Sperm-associated antigen 5 (SPAG5) in Homo sapiens (entries 1 to 236 of 473)

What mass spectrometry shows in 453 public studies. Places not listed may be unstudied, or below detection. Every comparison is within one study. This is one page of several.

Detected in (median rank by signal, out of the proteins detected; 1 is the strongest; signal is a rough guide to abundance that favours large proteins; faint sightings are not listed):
  H1975 cells [no. 370 of 3000 (1 study)]
  LM2 cells [no. 1000 of 7400 (1 study)]
  H4 cells [no. 840 of 5100 (1 study)]
  1321N1 cells [no. 1400 of 11000 (1 study)]
  HBEC3-KT cells [no. 960 of 4600 (1 study)]
  OCI-Ly1 cells [no. 1400 of 7900 (1 study)]
  RC-K8 cells [no. 1600 of 7800 (1 study)]
  cultured breast cell line [no. 1500 of 6900 (1 study)]
  KBM-7 cells [no. 1600 of 7500 (1 study)]
  NALM-6 cells [no. 1700 of 8100 (1 study)]
  D283 Med cells [no. 1900 of 9600 (1 study)]
  OVCAR-8 cells [no. 1600 of 6600 (1 study)]
  JJN-3 cells [no. 1900 of 8400 (1 study)]
  NCI-H1975 cells [no. 1900 of 7900 (1 study)]
  T-ALL cells [no. 1800 of 7500 (1 study)]
  DU145 cells [no. 1700 of 6200 (2 studies, 1200 to 2100)]
  HaCaT cells (Homo sapiens with Human alphaherpesvirus 1) [no. 1700 of 5800 (1 study)]
  HUVEC-CS cells [no. 1700 of 5900 (1 study)]
  UM-UC-3 cells [no. 1600 of 5200 (1 study)]
  Huh7 cells (Homo sapiens with MERS coronavirus) [no. 1900 of 6900 (1 study)]
  SQ20B cells [no. 1400 of 3200 (1 study)]
  BLM cells [no. 2100 of 7700 (1 study)]
  HAP1 cells [no. 2100 of 7100 (11 studies, middle half 1500 to 2200)]
  embryoid bodies [no. 2100 of 7200 (1 study)]
  U2OS cells [no. 2000 of 6400 (15 studies, middle half 1500 to 2500)]
  293T cells [no. 2200 of 7600 (1 study)]
  COR-L24 cells [no. 2300 of 8500 (1 study)]
  293T cells (Homo sapiens with Severe acute respiratory syndrome coronavirus 2) [no. 2200 of 7600 (1 study)]
  pancreatic stellate cells [no. 1700 of 4200 (1 study)]
  HaCaT cells [no. 2400 of 8400 (3 studies, 1400 to 3500)]
  MO3.13 cells [no. 1100 of 1600 (1 study)]
  K562 cells [no. 2100 of 6000 (22 studies, middle half 1400 to 2700)]
  hCMEC/D3 cells [no. 2000 of 5500 (2 studies, 1800 to 2200)]
  MEL202 R625G-DEG cells [no. 2400 of 7900 (1 study)]
  MelJuSo cells [no. 2200 of 6700 (1 study)]
  A549 cells (Homo sapiens with Simian adenovirus Y25 with Severe acute respiratory syndrome coronavirus 2) [no. 2200 of 6400 (1 study)]
  Huh7 cells (Homo sapiens with Severe acute respiratory syndrome coronavirus 2) [no. 2100 of 5900 (2 studies, 1900 to 2200)]
  RKO cells [no. 2300 of 7000 (5 studies, 1400 to 3900)]
  SKOV3-IP1 cells [no. 2200 of 6300 (1 study)]
  Huh7 cells [no. 2500 of 7900 (6 studies, 1900 to 3600)]
  SNU-C5 cells (Homo sapiens with Escherichia coli) [no. 2700 of 9100 (1 study)]
  SNU-C5 cells [no. 2600 of 8000 (1 study)]
  NCI-H2030 cells [no. 2600 of 7900 (1 study)]
  Caco-2 cells [no. 2400 of 6800 (3 studies, 280 to 5000)]
  epithelial cells [no. 1600 of 2900 (1 study)]
  GAMG cells [no. 2500 of 7400 (1 study)]
  fibroblasts (Homo sapiens with Murine respirovirus) [no. 2500 of 7300 (1 study)]
  SeAx cells [no. 1800 of 3500 (1 study)]
  Patu-T cells [no. 1600 of 2800 (1 study)]
  NCI-H660 cells [no. 2900 of 9500 (1 study)]
  Hs 578T cells [no. 2300 of 5500 (1 study)]
  cancer cell lines [no. 2600 of 6900 (2 studies, 2400 to 2700)]
  vertebra [no. 2300 of 5700 (1 study)]
  H1299 cells [no. 2700 of 7500 (2 studies, 1900 to 3400)]
  NCI-H929 cells [no. 2900 of 8500 (1 study)]
  Panc-1 cells [no. 2500 of 6600 (5 studies, 2100 to 3000)]
  foreskin fibroblasts [no. 2700 of 7200 (1 study)]
  HMC3 cells [no. 2800 of 8100 (2 studies, 2500 to 3100)]
  HCCLM3 cells [no. 2400 of 5800 (1 study)]
  LS180 cells [no. 3300 of 11000 (1 study)]
  cultured cancer cells [no. 2900 of 8300 (1 study)]
  A673 cells [no. 2500 of 5900 (2 studies, 2400 to 2500)]
  glioma stem cells [no. 3000 of 8500 (2 studies, 2500 to 3400)]
  iPS cells [no. 2700 of 7100 (2 studies, 2400 to 3100)]
  dermal fibroblasts [no. 2700 of 7100 (2 studies, 2600 to 2900)]
  SW480 cells [no. 2800 of 7400 (6 studies, 2500 to 4300)]
  MIA PaCa-2 cells [no. 2500 of 6100 (8 studies, middle half 1900 to 3000)]
  MNT-1 cells [no. 2500 of 5800 (2 studies, 1600 to 3300)]
  Ewing sarcoma cells [no. 2800 of 7300 (1 study)]
  HFFF-TERT fibroblasts (Homo sapiens with Vaccinia virus) [no. 2700 of 6900 (2 studies, 2600 to 2800)]
  H441 cells [no. 2900 of 7700 (2 studies, 2000 to 3800)]
  OCI-AML3 cells [no. 2300 of 5100 (2 studies, 1300 to 3400)]
  MDA-MB-231 cells [no. 2600 of 6200 (17 studies, middle half 1900 to 3400)]
  HL-60 cells [no. 2500 of 5700 (3 studies, 1300 to 3500)]
  naive pluripotent stem cells [no. 2200 of 4300 (1 study)]
  TIG-3 cells [no. 2700 of 6700 (1 study)]
  EGI-1 cells [no. 2500 of 5800 (1 study)]
  SW1990 cells [no. 2800 of 7000 (1 study)]
  HEK293 Flp-In cells [no. 3100 of 8400 (1 study)]
  MDA-MB-231-LM2 cells [no. 2500 of 5600 (1 study)]
  NB1 cells [no. 3100 of 8300 (2 studies, 2800 to 3300)]
  Flp-In T-REx 293 cells [no. 3100 of 8300 (1 study)]
  aortic smooth muscle cells [no. 2500 of 5300 (1 study)]
  Flp-In 293 cells [no. 3000 of 7700 (1 study)]
  OV81.2 cells [no. 2900 of 7200 (1 study)]
  HFFF-TERT fibroblasts [no. 2900 of 6900 (2 studies, 2800 to 2900)]
  LNCaP cells [no. 2800 of 6700 (3 studies, 2800 to 3300)]
  THP-1 cells [no. 2700 of 6000 (8 studies, middle half 2400 to 2900)]
  lymphoma cell lines [no. 3300 of 9100 (1 study)]
  MD55A3 cells [no. 3100 of 7700 (1 study)]
  SK-MEL-28 cells [no. 3600 of 11000 (1 study)]
  T-REx-293 cells [no. 2900 of 7100 (2 studies, 2200 to 3700)]
  HLE-B3 cells [no. 2400 of 4600 (1 study)]
  T cells [no. 2300 of 4400 (1 study)]
  MRC-5 cells [no. 2100 of 3500 (1 study)]
  pancreatic duct-like organoids [no. 2200 of 3900 (1 study)]
  blastocyst [no. 2700 of 5800 (1 study)]
  Jurkat cells [no. 2800 of 6500 (13 studies, middle half 2500 to 3600)]
  A-498 cells [no. 3000 of 7400 (1 study)]
  hTERT RPE-1 cells [no. 3100 of 7800 (2 studies, 2600 to 3600)]
  BT-20 cells [no. 3200 of 8100 (1 study)]
  U937 cells [no. 2700 of 5800 (5 studies, 1900 to 3300)]
  SNU-423 cells [no. 2900 of 6600 (1 study)]
  A549-ACE2 cells [no. 2800 of 6000 (2 studies, 2100 to 3400)]
  OECM-1 cells [no. 2900 of 6700 (1 study)]
  NB4 cells [no. 2800 of 6000 (1 study)]
  HCT116 cells [no. 2900 of 6700 (16 studies, middle half 2300 to 3700)]
  RS4;11 cells [no. 2800 of 5800 (1 study)]
  SD-1 cells [no. 2700 of 5700 (1 study)]
  GP2d cells [no. 2900 of 6200 (1 study)]
  WM239A cells [no. 3100 of 7200 (1 study)]
  EA.hy926 cells [no. 3200 of 7900 (2 studies, 2900 to 3600)]
  induced pluripotent stem cells [no. 3200 of 7800 (12 studies, middle half 2300 to 4000)]
  Huh7 cells (Homo sapiens with SARS coronavirus) [no. 3000 of 6500 (1 study)]
  SU.86.86 cells [no. 3300 of 7900 (1 study)]
  DLD-1 cells [no. 3300 of 7800 (4 studies, 1700 to 4400)]
  WPMY-1 cells [no. 2000 of 3100 (1 study)]
  A375 cells [no. 3100 of 6800 (5 studies, 1500 to 4400)]
  osteosarcoma cells [no. 3100 of 7100 (1 study)]
  KM12 cells [no. 2800 of 5500 (2 studies, 2700 to 2800)]
  A549 cells (Homo sapiens with Influenza A virus) [no. 3400 of 8600 (3 studies, 2400 to 3800)]
  embryonic stem cells [no. 3400 of 8100 (4 studies, 2400 to 5000)]
  CHME3 cells [no. 2300 of 3800 (1 study)]
  BT-549 cells [no. 3100 of 7000 (3 studies, 1500 to 3800)]
  KM12SM cells [no. 3100 of 6700 (1 study)]
  NCI-H23 cells [no. 2800 of 5400 (2 studies, 1600 to 4000)]
  SUM159PT cells [no. 3000 of 6200 (2 studies, 2500 to 3400)]
  LP-1 cells [no. 3400 of 8100 (1 study)]
  giant cell tumor of bone cells [no. 3200 of 7000 (1 study)]
  K029A cells [no. 3100 of 6600 (1 study)]
  TEX cells [no. 3100 of 6800 (1 study)]
  MM.1S cells [no. 3200 of 7000 (3 studies, 2300 to 3800)]
  OVCAR-3 cells [no. 3600 of 8700 (2 studies, 3300 to 3900)]
  SCC61 cells [no. 2200 of 3300 (1 study)]
  KYSE-270 cells [no. 3500 of 8300 (1 study)]
  SK-BR-3 cells [no. 2900 of 5700 (2 studies, 2800 to 3000)]
  H9 embryonic stem cells [no. 2600 of 4600 (1 study)]
  U-87 MG cells [no. 3500 of 7900 (2 studies, 2800 to 4100)]
  MOLT-4 cells [no. 2900 of 5600 (2 studies, 2700 to 3100)]
  A431 cells [no. 3500 of 8000 (2 studies, 2800 to 4100)]
  neural progenitor cells [no. 3400 of 7500 (2 studies, 3000 to 3800)]
  A549 cells [no. 3300 of 7100 (18 studies, middle half 2500 to 3500)]
  BJ-5ta cells [no. 3200 of 6400 (1 study)]
  DAOY cells [no. 3300 of 7000 (1 study)]
  ovarian clear cell carcinoma cells [no. 3100 of 6100 (1 study)]
  Hep3B2.1-7 cells [no. 3200 of 6600 (1 study)]
  A549-ACE2 cells (Homo sapiens with Severe acute respiratory syndrome coronavirus 2) [no. 3100 of 6000 (2 studies, 2600 to 3500)]
  iPSC-derived cardiomyocytes [no. 4200 of 11000 (1 study)]
  Ramos cells [no. 3300 of 6700 (2 studies, 2900 to 3700)]
  A549 cells (Homo sapiens with Human adenovirus C serotype 5) [no. 3000 of 5600 (1 study)]
  UT-7 cells [no. 3000 of 5900 (1 study)]
  SCaBER cells [no. 2900 of 5400 (1 study)]
  bladder cancer cell lines [no. 2800 of 4900 (1 study)]
  Ewing sarcoma xenograft tumors (Homo sapiens with Mus musculus) [no. 3000 of 5600 (1 study)]
  SEM cells [no. 3600 of 8100 (1 study)]
  A549 cells (Homo sapiens with Influenza B virus) [no. 2900 of 5300 (1 study)]
  HEK293T cells [no. 3400 of 7000 (23 studies, middle half 2100 to 3800)]
  HEK293 cells [no. 3400 of 7100 (27 studies, middle half 3000 to 3900)]
  SIG-M5 cells [no. 3100 of 5800 (1 study)]
  SK-MEL-147 cells [no. 3700 of 8000 (1 study)]
  PL-21 cells [no. 3100 of 5700 (1 study)]
  stem cell-derived cerebral organoids [no. 3100 of 5600 (1 study)]
  U1 cells (Homo sapiens with Human immunodeficiency virus 1) [no. 3300 of 6400 (1 study)]
  glioblastoma cells [no. 3900 of 8700 (2 studies, 2700 to 5100)]
  SK-N-BE(2) cells (Homo sapiens with Human alphaherpesvirus 3) [no. 3100 of 5600 (1 study)]
  OCI-AML2 cells [no. 3300 of 6100 (1 study)]
  LX-2 cells [no. 3600 of 7300 (2 studies, 3200 to 4000)]
  PLB-985 cells [no. 3200 of 5900 (1 study)]
  U251 cells [no. 3400 of 6600 (2 studies, 2400 to 4500)]
  AC16 cells (Homo sapiens with Severe acute respiratory syndrome coronavirus 2) [no. 2800 of 4400 (1 study)]
  KG-1 cells [no. 3300 of 6000 (1 study)]
  BE(2)-C cells [no. 3700 of 7400 (1 study)]
  Ishikawa cells [no. 3500 of 6800 (1 study)]
  A1847 cells [no. 2800 of 4400 (1 study)]
  MM6 cells [no. 3300 of 5900 (1 study)]
  HT-1080 cells [no. 3900 of 8500 (2 studies, 3900 to 4000)]
  ML-2 cells [no. 3300 of 5800 (1 study)]
  keratinocytes [no. 2800 of 4200 (1 study)]
  HCT-15 cells [no. 3300 of 5900 (2 studies, 3100 to 3500)]
  trophectoderm-like cells [no. 4000 of 8600 (1 study)]
  BeWo b30 cells [no. 2700 of 4000 (1 study)]
  HT-29 cells [no. 3800 of 7500 (3 studies, 1900 to 6100)]
  SW1463 cells [no. 4000 of 8600 (1 study)]
  fibroblasts [no. 3800 of 7500 (2 studies, 2600 to 4900)]
  THP-1 cells (Homo sapiens with Semliki Forest virus) [no. 3100 of 4900 (1 study)]
  KM12L4a cells [no. 3300 of 5600 (1 study)]
  OCI-AML5 cells [no. 3400 of 5900 (1 study)]
  MDA-MB-468 cells [no. 3600 of 6700 (3 studies, 3300 to 3800)]
  22Rv1 cells [no. 3400 of 6000 (3 studies, 3300 to 3600)]
  bone marrow mesenchymal stem cells [no. 3700 of 7100 (1 study)]
  SaOS-2 cells [no. 3700 of 7000 (1 study)]
  HEL92.1.7 cells [no. 3400 of 5800 (1 study)]
  SKM-1 cells [no. 3500 of 6000 (1 study)]
  soleus muscle [no. 3400 of 5800 (1 study)]
  143B cells [no. 3000 of 4500 (1 study)]
  prostate cancer cells [no. 4100 of 8400 (2 studies, 3200 to 5100)]
  T47D cells [no. 3400 of 5600 (5 studies, 2200 to 3600)]
  monocyte-derived macrophages [no. 3400 of 5800 (1 study)]
  pancreatic cancer cells [no. 3800 of 7000 (2 studies, 3500 to 4100)]
  Mono-Mac-6 cells [no. 3500 of 6000 (1 study)]
  SH-SY5Y cells [no. 3900 of 7500 (9 studies, middle half 3900 to 4400)]
  AML cells [no. 3700 of 6600 (1 study)]
  CD4+ CAR-T cells [no. 3300 of 5100 (1 study)]
  BT-474 cells [no. 3500 of 5800 (4 studies, 3100 to 3900)]
  QBI-293 cells [no. 3900 of 7000 (1 study)]
  TT cells [no. 4200 of 8100 (1 study)]
  A549-ACE2 cells (Homo sapiens with Severe acute respiratory syndrome-related coronavirus) [no. 3500 of 5700 (1 study)]
  A549 cells (Homo sapiens with Severe acute respiratory syndrome coronavirus 2) [no. 3600 of 6000 (2 studies, 3100 to 4100)]
  OV231 cells [no. 3900 of 7200 (1 study)]
  MCF7 cells [no. 3900 of 7000 (12 studies, middle half 2700 to 4600)]
  Panc 10.05 cells [no. 3400 of 5500 (1 study)]
  osteoblasts [no. 3900 of 7100 (1 study)]
  PC-3 cells [no. 4100 of 7500 (3 studies, 3200 to 5700)]
  LS1034 cells [no. 4200 of 7900 (1 study)]
  umbilical vein endothelial cells [no. 3800 of 6500 (1 study)]
  testis [no. 3600 of 5700 (1 study)]
  brain microvascular endothelial cells [no. 3400 of 4900 (3 studies, 2000 to 4000)]
  H460 cells [no. 3900 of 6500 (1 study)]
  1BR3-hTERT cells [no. 4200 of 7400 (1 study)]
  SW620 cells [no. 4200 of 7300 (2 studies, 3600 to 4800)]
  MEG-01 cells [no. 4200 of 7400 (1 study)]
  RPMI-8226 cells [no. 3900 of 6200 (2 studies, 3100 to 4600)]
  LPS141 cells [no. 4000 of 6600 (1 study)]
  CD8+ CAR-T cells [no. 3900 of 6400 (1 study)]
  Kasumi-1 cells [no. 3800 of 5900 (1 study)]
  bone marrow mesenchymal stromal cells [no. 3800 of 5800 (1 study)]
  tumor pericytes [no. 3800 of 5600 (1 study)]
  cancer-associated fibroblasts [no. 4000 of 6400 (1 study)]
  colon cancer cells [no. 4000 of 6100 (1 study)]
  luminal progenitor cells [no. 3900 of 5800 (1 study)]
  SK-N-BE(2) cells [no. 4200 of 6600 (2 studies, 3300 to 5000)]
  MFM223 and MDA-MB-231 cells [no. 4300 of 6900 (1 study)]
  OPM-2 cells [no. 4700 of 8100 (1 study)]
  gastric cancer cell lines [no. 4600 of 7500 (1 study)]
  PEO1 cells [no. 4200 of 6300 (1 study)]
  A2780 cells [no. 4600 of 7600 (2 studies, 4500 to 4800)]